## acsl1a – Long-chain-fatty-acid--CoA ligase in Danio rerio [B8JK22]

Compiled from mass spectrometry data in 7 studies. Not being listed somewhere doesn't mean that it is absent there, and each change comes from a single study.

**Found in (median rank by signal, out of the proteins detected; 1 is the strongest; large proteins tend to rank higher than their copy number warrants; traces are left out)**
ventricle: rank 600 of 5000 (1 study)
atrium: rank 920 of 5300 (1 study)
heart atrium: rank 510 of 830 (1 study)
heart: rank 620 of 1200 (1 study)
PAC2 cells: rank 1800 of 6400 (1 study)
sperm: rank 2000 of 4700 (1 study)
larval trunk: rank 2500 of 5700 (1 study)

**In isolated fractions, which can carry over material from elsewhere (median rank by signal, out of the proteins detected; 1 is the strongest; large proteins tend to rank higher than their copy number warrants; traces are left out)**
skeletal muscle, mitochondria: rank 130 of 1100 (1 study)